Bromodomain adjacent to zinc finger domain 1B (BAZ1B), Canis lupus

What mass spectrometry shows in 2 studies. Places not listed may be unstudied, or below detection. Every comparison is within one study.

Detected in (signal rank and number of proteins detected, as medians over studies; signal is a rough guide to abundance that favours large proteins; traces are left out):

endothelial colony-forming cells [#3000 of 7200 (1 study)]

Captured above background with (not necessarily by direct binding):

anti-GFP pull-downs from MDCK-C7 cells expressing tagged human claudins or GFP; claudin 15 pull-down vs GFP alone: 2.5-fold (n=4)
anti-GFP pull-downs from MDCK-C7 cells expressing tagged human claudins or GFP; claudin 18.1 pull-down vs GFP alone: 2.2-fold (n=4)
anti-GFP pull-downs from MDCK-C7 cells expressing tagged human claudins or GFP; claudin 5 pull-down vs GFP alone: 2.4-fold (n=4)